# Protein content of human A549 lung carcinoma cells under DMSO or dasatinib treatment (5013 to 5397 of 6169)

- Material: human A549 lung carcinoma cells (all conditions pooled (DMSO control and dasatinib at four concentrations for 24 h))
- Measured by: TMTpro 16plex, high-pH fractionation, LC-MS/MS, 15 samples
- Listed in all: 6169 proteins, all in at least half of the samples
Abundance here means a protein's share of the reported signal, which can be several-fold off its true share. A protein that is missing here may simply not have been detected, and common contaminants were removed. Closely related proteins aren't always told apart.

- AP4E1 (AP-4 complex subunit epsilon-1) | 6.7 ppm
- TGFB1I1 (Transforming growth factor beta-1-induced transcript 1 protein) | 6.7 ppm
- DMTF1 (Cyclin-D-binding Myb-like transcription factor 1) | 6.7 ppm
- UBP1 (Upstream-binding protein 1) | 6.7 ppm
- NUBPL (Iron-sulfur cluster transfer protein NUBPL) | 6.7 ppm
- TAOK2 (Serine/threonine-protein kinase TAO2) | 6.7 ppm
- TNFRSF10B (Tumor necrosis factor receptor superfamily member 10B) | 6.7 ppm
- MLF2 (Myeloid leukemia factor 2) | 6.7 ppm
- RASA2 (Ras GTPase-activating protein 2) | 6.7 ppm
- XPR1 (Solute carrier family 53 member 1) | 6.7 ppm
- BRD9 (Bromodomain-containing protein 9) | 6.7 ppm
- SMIM12 (Small integral membrane protein 12) | 6.7 ppm
- MED19 (Mediator of RNA polymerase II transcription subunit 19) | 6.7 ppm
- ARSA (Arylsulfatase A) | 6.7 ppm
- CDC40 (Pre-mRNA-processing factor 17) | 6.7 ppm
- TBC1D23 (TBC1 domain family member 23) | 6.7 ppm
- BUB1 (Mitotic checkpoint serine/threonine-protein kinase BUB1) | 6.7 ppm
- THG1L (Probable tRNA(His) guanylyltransferase) | 6.6 ppm
- RAD1 (Cell cycle checkpoint protein RAD1) | 6.6 ppm
- CHRAC1 (Chromatin accessibility complex protein 1) | 6.6 ppm
- GJA1 (Gap junction alpha-1 protein) | 6.6 ppm
- DCUN1D5 (DCN1-like protein 5) | 6.6 ppm
- ZNF668 (Zinc finger protein 668) | 6.6 ppm
- VPS13A (Intermembrane lipid transfer protein VPS13A) | 6.6 ppm
- VAMP7 (Vesicle-associated membrane protein 7) | 6.6 ppm
- SLC12A4 (Solute carrier family 12 member 4) | 6.6 ppm
- HIRA (Protein HIRA) | 6.6 ppm
- CKAP2L (Cytoskeleton-associated protein 2-like) | 6.6 ppm
- PHLDA3 (Pleckstrin homology-like domain family A member 3) | 6.6 ppm
- RAPH1 (Ras-associated and pleckstrin homology domains-containing protein 1) | 6.6 ppm
- PSD3 (PH and SEC7 domain-containing protein 3) | 6.6 ppm
- TUT1 (Speckle targeted PIP5K1A-regulated poly(A) polymerase) | 6.6 ppm
- CD38 (ADP-ribosyl cyclase/cyclic ADP-ribose hydrolase 1) | 6.5 ppm
- PIMREG (Protein PIMREG) | 6.5 ppm
- LMBRD1 (Lysosomal cobalamin transport escort protein LMBD1) | 6.5 ppm
- URGCP (Up-regulator of cell proliferation) | 6.5 ppm
- IGFBP2 (Insulin-like growth factor-binding protein 2) | 6.5 ppm
- PATJ (InaD-like protein) | 6.5 ppm
- Mgu (Uroporphyrinogen-III synthase) | 6.5 ppm
- RNASEL (2-5A-dependent ribonuclease) | 6.5 ppm
- CDS2 (Phosphatidate cytidylyltransferase 2) | 6.5 ppm
- TSPAN15 (Tetraspanin-15) | 6.5 ppm
- NIBAN1 (Protein Niban 1) | 6.5 ppm
- RCE1 (CAAX prenyl protease 2) | 6.5 ppm
- CHCHD4 (Mitochondrial intermembrane space import and assembly protein 40) | 6.5 ppm
- SARM1 (NAD(+) hydrolase SARM1) | 6.5 ppm
- CEP41 (Centrosomal protein of 41 kDa) | 6.4 ppm
- QSOX1 (Sulfhydryl oxidase 1) | 6.4 ppm
- USP25 (Ubiquitin carboxyl-terminal hydrolase 25) | 6.4 ppm
- TBC1D8 (TBC1 domain family member 8) | 6.4 ppm
- DROSHA (Ribonuclease 3) | 6.4 ppm
- ZFAND5 (AN1-type zinc finger protein 5) | 6.4 ppm
- TRAPPC13 (Trafficking protein particle complex subunit 13) | 6.4 ppm
- APAF1 (Apoptotic protease-activating factor 1) | 6.4 ppm
- PLEKHO2 (Pleckstrin homology domain-containing family O member 2) | 6.4 ppm
- TWNK (Twinkle mtDNA helicase) | 6.4 ppm
- GPSM1 (G-protein-signaling modulator 1) | 6.4 ppm
- TAF3 (Transcription initiation factor TFIID subunit 3) | 6.4 ppm
- FSTL1 (Follistatin-related protein 1) | 6.4 ppm
- SEPHS2 (Selenide, water dikinase 2) | 6.4 ppm
- PSMG4 (Proteasome assembly chaperone 4) | 6.4 ppm
- PROSER2 (Proline and serine-rich protein 2) | 6.3 ppm
- RAPGEF6 (Rap guanine nucleotide exchange factor 6) | 6.3 ppm
- SLC19A1 (Reduced folate transporter) | 6.3 ppm
- TMEM17 (Transmembrane protein 17) | 6.3 ppm
- CMTM4 (CKLF-like MARVEL transmembrane domain-containing protein 4) | 6.3 ppm
- STEAP3 (Metalloreductase STEAP3) | 6.3 ppm
- TGIF1/TGIF2 (Homeobox protein TGIF1) | 6.3 ppm
- IGFBP7 (Insulin-like growth factor-binding protein 7) | 6.3 ppm
- ZFY/ZFX (Zinc finger Y-chromosomal protein) | 6.3 ppm
- IQSEC2 (IQ motif and SEC7 domain-containing protein 2) | 6.3 ppm
- L3HYPDH (Trans-3-hydroxy-L-proline dehydratase) | 6.3 ppm
- CLUAP1 (Clusterin-associated protein 1) | 6.3 ppm
- ZDHHC17 (Palmitoyltransferase ZDHHC17) | 6.3 ppm
- TSPAN31 (Tetraspanin-31) | 6.2 ppm
- MGAT2 (Alpha-1,6-mannosyl-glycoprotein 2-beta-N-acetylglucosaminyltransferase) | 6.2 ppm
- TCF20 (Transcription factor 20) | 6.2 ppm
- C1GALT1 (Glycoprotein-N-acetylgalactosamine 3-beta-galactosyltransferase 1) | 6.2 ppm
- UBXN7 (UBX domain-containing protein 7) | 6.2 ppm
- MFSD6 (Major facilitator superfamily domain-containing protein 6) | 6.2 ppm
- COMMD9 (COMM domain-containing protein 9) | 6.2 ppm
- TPRG1L (Tumor protein p63-regulated gene 1-like protein) | 6.2 ppm
- ROR1 (Inactive tyrosine-protein kinase transmembrane receptor ROR1) | 6.2 ppm
- MELK (Maternal embryonic leucine zipper kinase) | 6.2 ppm
- COL1A2 (Collagen alpha-2(I) chain) | 6.2 ppm
- PLCG2 (1-phosphatidylinositol 4,5-bisphosphate phosphodiesterase gamma-2) | 6.2 ppm
- PIK3CB (Phosphatidylinositol 4,5-bisphosphate 3-kinase catalytic subunit beta isoform) | 6.2 ppm
- CXADR (Coxsackievirus and adenovirus receptor) | 6.2 ppm
- TMEM160 (Transmembrane protein 160) | 6.1 ppm
- GLT8D1 (Glycosyltransferase 8 domain-containing protein 1) | 6.1 ppm
- GCC1 (GRIP and coiled-coil domain-containing protein 1) | 6.1 ppm
- ZNF579 (Zinc finger protein 579) | 6.1 ppm
- STX2 (Syntaxin-2) | 6.1 ppm
- RMDN2 (Regulator of microtubule dynamics protein 2) | 6.1 ppm
- FBXO28 (F-box only protein 28) | 6.1 ppm
- SLC9A6 (Sodium/hydrogen exchanger 6) | 6.1 ppm
- IRAK1 (Interleukin-1 receptor-associated kinase 1) | 6.1 ppm
- LSM1 (U6 snRNA-associated Sm-like protein LSm1) | 6.1 ppm
- CHID1 (Chitinase domain-containing protein 1) | 6.1 ppm
- SCRN3 (Secernin-3) | 6.1 ppm
- CCDC186 (Coiled-coil domain-containing protein 186) | 6.1 ppm
- ATP6AP2 (Renin receptor) | 6.1 ppm
- DHRS7B (Dehydrogenase/reductase SDR family member 7B) | 6.1 ppm
- CYTH1 (Cytohesin-1) | 6.1 ppm
- ZDHHC20/ZDHHC2 (Palmitoyltransferase ZDHHC20) | 6.1 ppm
- TAB2 (TGF-beta-activated kinase 1 and MAP3K7-binding protein 2) | 6.1 ppm
- INTS12 (Integrator complex subunit 12) | 6.1 ppm
- MTX3 (Metaxin-3) | 6.1 ppm
- TMEM201 (Transmembrane protein 201) | 6 ppm
- SLC33A1 (Acetyl-coenzyme A transporter 1) | 6 ppm
- ZNF217 (Zinc finger protein 217) | 6 ppm
- PTGS2 (Prostaglandin G/H synthase 2) | 6 ppm
- F8A1 (40-kDa huntingtin-associated protein) | 6 ppm
- NOTCH1 (Neurogenic locus notch homolog protein 1) | 6 ppm
- DMWD (Dystrophia myotonica WD repeat-containing protein) | 6 ppm
- KHK (Ketohexokinase) | 6 ppm
- GDAP2 (Ganglioside-induced differentiation-associated protein 2) | 6 ppm
- MRPS21 (Small ribosomal subunit protein bS21m) | 6 ppm
- MTMR12 (Myotubularin-related protein 12) | 6 ppm
- POLR1F (DNA-directed RNA polymerase I subunit RPA43) | 6 ppm
- CHCHD10 (Coiled-coil-helix-coiled-coil-helix domain-containing protein 10, mitochondrial) | 6 ppm
- CASP2 (Caspase-2) | 6 ppm
- WBP4 (WW domain-binding protein 4) | 6 ppm
- AMZ2 (Archaemetzincin-2) | 6 ppm
- RAB8B (Ras-related protein Rab-8B) | 5.9 ppm
- CAAP1 (Caspase activity and apoptosis inhibitor 1) | 5.9 ppm
- CCDC90B (Coiled-coil domain-containing protein 90B, mitochondrial) | 5.9 ppm
- AMIGO2 (Amphoterin-induced protein 2) | 5.9 ppm
- TADA3 (Transcriptional adapter 3) | 5.9 ppm
- DYM (Dymeclin) | 5.9 ppm
- INPP5A (Inositol polyphosphate-5-phosphatase A) | 5.9 ppm
- ARK2N (Protein ARK2N) | 5.9 ppm
- KMT2D (Histone-lysine N-methyltransferase 2D) | 5.9 ppm
- GID8 (Glucose-induced degradation protein 8 homolog) | 5.9 ppm
- EDRF1 (Erythroid differentiation-related factor 1) | 5.9 ppm
- ITM2C (Integral membrane protein 2C) | 5.9 ppm
- ASCC1 (Activating signal cointegrator 1 complex subunit 1) | 5.9 ppm
- MTR (Methionine synthase) | 5.9 ppm
- RWDD4 (RWD domain-containing protein 4) | 5.9 ppm
- RNF130 (E3 ubiquitin-protein ligase RNF130) | 5.9 ppm
- INIP (SOSS complex subunit C) | 5.9 ppm
- TSPAN4 (Tetraspanin-4) | 5.8 ppm
- ARMC8 (Armadillo repeat-containing protein 8) | 5.8 ppm
- PPP1R35 (Protein phosphatase 1 regulatory subunit 35) | 5.8 ppm
- KLF4/KLF6/KLF7/… (Krueppel-like factor 4) | 5.8 ppm
- CPM (Carboxypeptidase M) | 5.8 ppm
- HOMER3 (Homer protein homolog 3) | 5.8 ppm
- TAF4 (Transcription initiation factor TFIID subunit 4) | 5.8 ppm
- VPS35L (VPS35 endosomal protein-sorting factor-like) | 5.8 ppm
- RCOR3 (REST corepressor 3) | 5.8 ppm
- POLR1H (DNA-directed RNA polymerase I subunit RPA12) | 5.8 ppm
- MT1E (Metallothionein-1E) | 5.8 ppm
- ZNF346 (Zinc finger protein 346) | 5.8 ppm
- BLOC1S2 (Biogenesis of lysosome-related organelles complex 1 subunit 2) | 5.8 ppm
- SLC12A7 (Solute carrier family 12 member 7) | 5.8 ppm
- UBE2E2/UBE2E3 (Ubiquitin-conjugating enzyme E2 E2) | 5.8 ppm
- CLK1 (Dual specificity protein kinase CLK1) | 5.7 ppm
- GNPDA2 (Glucosamine-6-phosphate deaminase 2) | 5.7 ppm
- WDR91 (WD repeat-containing protein 91) | 5.7 ppm
- PRXL2B (Prostamide/prostaglandin F synthase) | 5.7 ppm
- KXD1 (KxDL motif-containing protein 1) | 5.7 ppm
- WDR83 (WD repeat domain-containing protein 83) | 5.7 ppm
- NTAN1 (Protein N-terminal asparagine amidohydrolase) | 5.7 ppm
- SARAF (Store-operated calcium entry-associated regulatory factor) | 5.7 ppm
- BRMS1L (Breast cancer metastasis-suppressor 1-like protein) | 5.7 ppm
- RNF141 (RING finger protein 141) | 5.7 ppm
- MAP7D2 (MAP7 domain-containing protein 2) | 5.7 ppm
- TOPBP1 (DNA topoisomerase 2-binding protein 1) | 5.7 ppm
- OSBPL2 (Oxysterol-binding protein-related protein 2) | 5.7 ppm
- ZNF318 (Zinc finger protein 318) | 5.7 ppm
- MICAL2 ([F-actin]-monooxygenase MICAL2) | 5.6 ppm
- CHFR (E3 ubiquitin-protein ligase CHFR) | 5.6 ppm
- MLLT1 (Protein ENL) | 5.6 ppm
- COX16 (Cytochrome c oxidase assembly protein COX16 homolog, mitochondrial) | 5.6 ppm
- RAB24 (Ras-related protein Rab-24) | 5.6 ppm
- HFE (Hereditary hemochromatosis protein) | 5.6 ppm
- MTERF4 (Transcription termination factor 4, mitochondrial) | 5.6 ppm
- UQCC2 (Ubiquinol-cytochrome c reductase complex assembly factor 2) | 5.6 ppm
- COPRS (Coordinator of PRMT5 and differentiation stimulator) | 5.6 ppm
- EAF1/EAF2 (ELL-associated factor 1) | 5.6 ppm
- RNF31 (E3 ubiquitin-protein ligase RNF31) | 5.6 ppm
- STX10 (Syntaxin-10) | 5.6 ppm
- KLF13 (Krueppel-like factor 13) | 5.5 ppm
- ABTB3 (Ankyrin repeat- and BTB/POZ domain-containing protein 3) | 5.5 ppm
- SAMD9 (Sterile alpha motif domain-containing protein 9) | 5.5 ppm
- SLC5A3 (Sodium/myo-inositol cotransporter) | 5.5 ppm
- SMPD2 (Sphingomyelin phosphodiesterase 2) | 5.5 ppm
- ASCC2 (Activating signal cointegrator 1 complex subunit 2) | 5.5 ppm
- SLC1A4 (Neutral amino acid transporter A) | 5.5 ppm
- AMFR (E3 ubiquitin-protein ligase AMFR) | 5.5 ppm
- RNF135 (E3 ubiquitin-protein ligase RNF135) | 5.5 ppm
- ELOVL5 (Very long chain fatty acid elongase 5) | 5.5 ppm
- SOCS6 (Suppressor of cytokine signaling 6) | 5.5 ppm
- LIAT1 (Protein LIAT1) | 5.5 ppm
- RTKN (Rhotekin) | 5.5 ppm
- TEAD1/TEAD4/TEAD3 (Transcriptional enhancer factor TEF-1) | 5.5 ppm
- TRMT10A (tRNA methyltransferase 10 homolog A) | 5.5 ppm
- NPEPL1 (Probable aminopeptidase NPEPL1) | 5.5 ppm
- SNX18 (Sorting nexin-18) | 5.5 ppm
- TLE4 (Transducin-like enhancer protein 4) | 5.5 ppm
- CENPS (Centromere protein S) | 5.4 ppm
- ATP11C (Phospholipid-transporting ATPase IG) | 5.4 ppm
- ANPEP (Aminopeptidase N) | 5.4 ppm
- USE1 (Vesicle transport protein USE1) | 5.4 ppm
- UIMC1 (BRCA1-A complex subunit RAP80) | 5.4 ppm
- B3GLCT (Beta-1,3-glucosyltransferase) | 5.4 ppm
- ATF7 (Cyclic AMP-dependent transcription factor ATF-7) | 5.4 ppm
- FBXO7 (F-box only protein 7) | 5.4 ppm
- TNIP2 (TNFAIP3-interacting protein 2) | 5.4 ppm
- SGTB (Small glutamine-rich tetratricopeptide repeat-containing protein beta) | 5.4 ppm
- TARBP1 (tRNA (guanosine(18)-2'-O)-methyltransferase TARBP1) | 5.4 ppm
- FBXW11 (F-box/WD repeat-containing protein 11) | 5.4 ppm
- TMEM41A (Transmembrane protein 41A) | 5.4 ppm
- HLA-B (HLA class I histocompatibility antigen, B alpha chain) | 5.4 ppm
- VPS13B (Intermembrane lipid transfer protein VPS13B) | 5.4 ppm
- CAMSAP3 (Calmodulin-regulated spectrin-associated protein 3) | 5.4 ppm
- OXCT1 (Succinyl-CoA:3-ketoacid coenzyme A transferase 1, mitochondrial) | 5.4 ppm
- FAIM (Fas apoptotic inhibitory molecule 1) | 5.4 ppm
- ORAI1 (Calcium release-activated calcium channel protein 1) | 5.4 ppm
- TUT4 (Terminal uridylyltransferase 4) | 5.4 ppm
- CROT (Peroxisomal carnitine O-octanoyltransferase) | 5.4 ppm
- VPS41 (Vacuolar protein sorting-associated protein 41 homolog) | 5.4 ppm
- TYSND1 (Peroxisomal leader peptide-processing protease) | 5.3 ppm
- CAV2 (Caveolin-2) | 5.3 ppm
- ZNF148 (Zinc finger protein 148) | 5.3 ppm
- MED16 (Mediator of RNA polymerase II transcription subunit 16) | 5.3 ppm
- GZF1 (GDNF-inducible zinc finger protein 1) | 5.3 ppm
- FUT8 (Alpha-(1,6)-fucosyltransferase) | 5.3 ppm
- RPAP1 (RNA polymerase II-associated protein 1) | 5.3 ppm
- KRIT1 (Krev interaction trapped protein 1) | 5.3 ppm
- ZBTB7A (Zinc finger and BTB domain-containing protein 7A) | 5.3 ppm
- TANK (TRAF family member-associated NF-kappa-B activator) | 5.3 ppm
- AKT3 (RAC-gamma serine/threonine-protein kinase) | 5.3 ppm
- RXRA/RXRG (Retinoic acid receptor RXR-alpha) | 5.2 ppm
- TBC1D20 (TBC1 domain family member 20) | 5.2 ppm
- COQ8A (Atypical kinase COQ8A, mitochondrial) | 5.2 ppm
- F10 (Coagulation factor X) | 5.2 ppm
- GINS2 (DNA replication complex GINS protein PSF2) | 5.2 ppm
- BCR (Breakpoint cluster region protein) | 5.2 ppm
- POGLUT2 (Protein O-glucosyltransferase 2) | 5.2 ppm
- SH3D19 (SH3 domain-containing protein 19) | 5.2 ppm
- STX17 (Syntaxin-17) | 5.2 ppm
- BRMS1 (Breast cancer metastasis-suppressor 1) | 5.2 ppm
- GLTP (Glycolipid transfer protein) | 5.2 ppm
- SLC15A4 (Solute carrier family 15 member 4) | 5.2 ppm
- ANKRD44 (Serine/threonine-protein phosphatase 6 regulatory ankyrin repeat subunit B) | 5.2 ppm
- PLSCR1 (Phospholipid scramblase 1) | 5.2 ppm
- SLC47A1 (Multidrug and toxin extrusion protein 1) | 5.2 ppm
- COMMD7 (COMM domain-containing protein 7) | 5.2 ppm
- ITPK1 (Inositol-tetrakisphosphate 1-kinase) | 5.1 ppm
- DPCD (Protein DPCD) | 5.1 ppm
- ICE2 (Little elongation complex subunit 2) | 5.1 ppm
- SLC17A5 (Sialin) | 5.1 ppm
- PIGK (GPI-anchor transamidase) | 5.1 ppm
- ARPP19 (cAMP-regulated phosphoprotein 19) | 5.1 ppm
- SMARCD3 (SWI/SNF-related matrix-associated actin-dependent regulator of chromatin subfamily D member 3) | 5.1 ppm
- TRIM38 (E3 ubiquitin-protein ligase TRIM38) | 5.1 ppm
- DENND3 (DENN domain-containing protein 3) | 5.1 ppm
- NR2F6 (Nuclear receptor subfamily 2 group F member 6) | 5.1 ppm
- RNF216 (E3 ubiquitin-protein ligase RNF216) | 5.1 ppm
- TBX3 (T-box transcription factor TBX3) | 5.1 ppm
- MOCS2 (Molybdopterin synthase catalytic subunit) | 5.1 ppm
- FAM83D (Protein FAM83D) | 5.1 ppm
- ANKMY2 (Ankyrin repeat and MYND domain-containing protein 2) | 5.1 ppm
- PIGO (GPI ethanolamine phosphate transferase 3, catalytic subunit) | 5.1 ppm
- ATPAF2 (ATP synthase mitochondrial F1 complex assembly factor 2) | 5.1 ppm
- LIN9 (Protein lin-9 homolog) | 5.1 ppm
- NHSL3 (NHS-like protein 3) | 5.1 ppm
- BLOC1S3 (Biogenesis of lysosome-related organelles complex 1 subunit 3) | 5.1 ppm
- PAK1 (Serine/threonine-protein kinase PAK 1) | 5.1 ppm
- GTF2H3 (General transcription factor IIH subunit 3) | 5 ppm
- ABHD2 (Monoacylglycerol lipase ABHD2) | 5 ppm
- GLI2 (Zinc finger protein GLI2) | 5 ppm
- TJP2 (Tight junction protein 2) | 5 ppm
- PHLDB3 (Pleckstrin homology-like domain family B member 3) | 5 ppm
- LONP2 (Lon protease homolog 2, peroxisomal) | 5 ppm
- METTL2B (tRNA N(3)-cytidine methyltransferase METTL2B) | 5 ppm
- MIDEAS (Mitotic deacetylase-associated SANT domain protein) | 5 ppm
- PIP4K2A (Phosphatidylinositol 5-phosphate 4-kinase type-2 alpha) | 5 ppm
- C19orf47 (Uncharacterized protein C19orf47) | 5 ppm
- FBXO30 (F-box only protein 30) | 5 ppm
- MTMR1 (Phosphatidylinositol-3-phosphate phosphatase MTMR1) | 5 ppm
- OCLN (Occludin) | 5 ppm
- WDR45 (WD repeat domain phosphoinositide-interacting protein 4) | 5 ppm
- CAPN5 (Calpain-5) | 5 ppm
- KIAA0753 (Protein moonraker) | 5 ppm
- ERCC5 (DNA excision repair protein ERCC-5) | 4.9 ppm
- FCHSD2 (F-BAR and double SH3 domains protein 2) | 4.9 ppm
- MMADHC (Cobalamin trafficking protein CblD) | 4.9 ppm
- BLOC1S4 (Biogenesis of lysosome-related organelles complex 1 subunit 4) | 4.9 ppm
- SGCD (Delta-sarcoglycan) | 4.9 ppm
- ARMC9 (LisH domain-containing protein ARMC9) | 4.9 ppm
- ZNF330 (Zinc finger protein 330) | 4.9 ppm
- LTO1 (Protein LTO1 homolog) | 4.9 ppm
- PRDM2 (PR domain zinc finger protein 2) | 4.9 ppm
- MON1B (Vacuolar fusion protein MON1 homolog B) | 4.9 ppm
- CIZ1 (Cip1-interacting zinc finger protein) | 4.9 ppm
- KIF7 (Kinesin-like protein KIF7) | 4.9 ppm
- PNMA2 (Paraneoplastic antigen Ma2) | 4.9 ppm
- NCOA2 (Nuclear receptor coactivator 2) | 4.9 ppm
- PDE8A (High affinity cAMP-specific and IBMX-insensitive 3',5'-cyclic phosphodiesterase 8A) | 4.9 ppm
- RPAP2 (Putative RNA polymerase II subunit B1 CTD phosphatase RPAP2) | 4.9 ppm
- CENPT (Centromere protein T) | 4.9 ppm
- DUSP11 (RNA/RNP complex-1-interacting phosphatase) | 4.9 ppm
- C1orf198 (Uncharacterized protein C1orf198) | 4.8 ppm
- MB21D2 (Nucleotidyltransferase MB21D2) | 4.8 ppm
- APOOL (MICOS complex subunit MIC27) | 4.8 ppm
- TBC1D7 (TBC1 domain family member 7) | 4.8 ppm
- SIRT6 (NAD-dependent protein deacylase sirtuin-6) | 4.8 ppm
- GCNT3 (Beta-1,3-galactosyl-O-glycosyl-glycoprotein beta-1,6-N-acetylglucosaminyltransferase 3) | 4.8 ppm
- NTN4 (Netrin-4) | 4.8 ppm
- BUB1B (Mitotic checkpoint serine/threonine-protein kinase BUB1 beta) | 4.8 ppm
- ARNT (Aryl hydrocarbon receptor nuclear translocator) | 4.8 ppm
- FTH1 (Ferritin heavy chain) | 4.8 ppm
- R3HDM2 (R3H domain-containing protein 2) | 4.8 ppm
- AVEN (Cell death regulator Aven) | 4.8 ppm
- FA2H (Fatty acid 2-hydroxylase) | 4.8 ppm
- SMG5 (Nonsense-mediated mRNA decay factor SMG5) | 4.7 ppm
- VPS13D (Intermembrane lipid transfer protein VPS13D) | 4.7 ppm
- LRRC8E (Volume-regulated anion channel subunit LRRC8E) | 4.7 ppm
- LRP11 (Low-density lipoprotein receptor-related protein 11) | 4.7 ppm
- CHN1 (N-chimaerin) | 4.7 ppm
- DOCK9 (Dedicator of cytokinesis protein 9) | 4.7 ppm
- PLCD3 (1-phosphatidylinositol 4,5-bisphosphate phosphodiesterase delta-3) | 4.7 ppm
- RAP1GAP (Rap1 GTPase-activating protein 1) | 4.7 ppm
- POU2F1/POU2F3 (POU domain, class 2, transcription factor 1) | 4.7 ppm
- HAUS4 (HAUS augmin-like complex subunit 4) | 4.7 ppm
- LTBR (Tumor necrosis factor receptor superfamily member 3) | 4.7 ppm
- PLEKHA7 (Pleckstrin homology domain-containing family A member 7) | 4.7 ppm
- OSTF1 (Osteoclast-stimulating factor 1) | 4.7 ppm
- MECP2 (Methyl-CpG-binding protein 2) | 4.7 ppm
- HINT3 (Adenosine 5'-monophosphoramidase HINT3) | 4.7 ppm
- CCNB2 (G2/mitotic-specific cyclin-B2) | 4.7 ppm
- AMDHD1 (Probable imidazolonepropionase) | 4.7 ppm
- SAC3D1 (SAC3 domain-containing protein 1) | 4.7 ppm
- TJAP1 (Tight junction-associated protein 1) | 4.7 ppm
- FBXO21 (F-box only protein 21) | 4.7 ppm
- CMSS1 (Protein CMSS1) | 4.7 ppm
- IFT43 (Intraflagellar transport protein 43 homolog) | 4.7 ppm
- SDC1 (Syndecan-1) | 4.7 ppm
- PPP1R13L (RelA-associated inhibitor) | 4.7 ppm
- YAP1 (Transcriptional coactivator YAP1) | 4.7 ppm
- WWOX (WW domain-containing oxidoreductase) | 4.7 ppm
- LYRM1 (LYR motif-containing protein 1) | 4.7 ppm
- SREK1IP1 (Protein SREK1IP1) | 4.7 ppm
- TRIM11 (E3 ubiquitin-protein ligase TRIM11) | 4.7 ppm
- RXRB (Retinoic acid receptor RXR-beta) | 4.6 ppm
- MSMO1 (Methylsterol monooxygenase 1) | 4.6 ppm
- CEP112 (Centrosomal protein of 112 kDa) | 4.6 ppm
- PHF2 (Lysine-specific demethylase PHF2) | 4.6 ppm
- LSM14B (Protein LSM14 homolog B) | 4.6 ppm
- RFX1 (MHC class II regulatory factor RFX1) | 4.6 ppm
- CEP290 (Centrosomal protein of 290 kDa) | 4.6 ppm
- SPC24 (Kinetochore protein Spc24) | 4.6 ppm
- MRPS17 (Small ribosomal subunit protein uS17m) | 4.6 ppm
- KATNBL1 (KATNB1-like protein 1) | 4.6 ppm
- NDEL1 (Nuclear distribution protein nudE-like 1) | 4.6 ppm
- RBL1 (Retinoblastoma-like protein 1) | 4.6 ppm
- MORC2 (ATPase MORC2) | 4.6 ppm
- C5orf22 (UPF0489 protein C5orf22) | 4.6 ppm
- LRRC8C (Volume-regulated anion channel subunit LRRC8C) | 4.6 ppm
- LAMB2 (Laminin subunit beta-2) | 4.6 ppm
- RNF126 (E3 ubiquitin-protein ligase RNF126) | 4.6 ppm
- PECR (Peroxisomal trans-2-enoyl-CoA reductase) | 4.5 ppm
- APTX (Aprataxin) | 4.5 ppm
- PPP3CC (Serine/threonine-protein phosphatase 2B catalytic subunit gamma isoform) | 4.5 ppm
- RIOK1 (Serine/threonine-protein kinase RIO1) | 4.5 ppm
- AARS2 (Alanine--tRNA ligase, mitochondrial) | 4.5 ppm
- GORAB (RAB6-interacting golgin) | 4.5 ppm
- PAXIP1 (PAX-interacting protein 1) | 4.5 ppm
- FNTB (Protein farnesyltransferase subunit beta) | 4.5 ppm
- LMTK2 (Serine/threonine-protein kinase LMTK2) | 4.5 ppm
- ING1 (Inhibitor of growth protein 1) | 4.5 ppm
- ZNF593 (Zinc finger protein 593) | 4.5 ppm
- IFT57 (Intraflagellar transport protein 57 homolog) | 4.4 ppm
- CUL7 (Cullin-7) | 4.4 ppm
- HNF4A/HNF4G (Hepatocyte nuclear factor 4-alpha) | 4.4 ppm
- OTULIN (Ubiquitin thioesterase otulin) | 4.4 ppm
- LONRF2 (LON peptidase N-terminal domain and RING finger protein 2) | 4.4 ppm
- MED27 (Mediator of RNA polymerase II transcription subunit 27) | 4.4 ppm
- PRKAR1B (cAMP-dependent protein kinase type I-beta regulatory subunit) | 4.4 ppm
- MRTFA (Myocardin-related transcription factor A) | 4.4 ppm
- EEF1AKMT2 (EEF1A lysine methyltransferase 2) | 4.4 ppm
- PARP2 (Poly [ADP-ribose] polymerase 2) | 4.4 ppm
- CDK17 (Cyclin-dependent kinase 17) | 4.4 ppm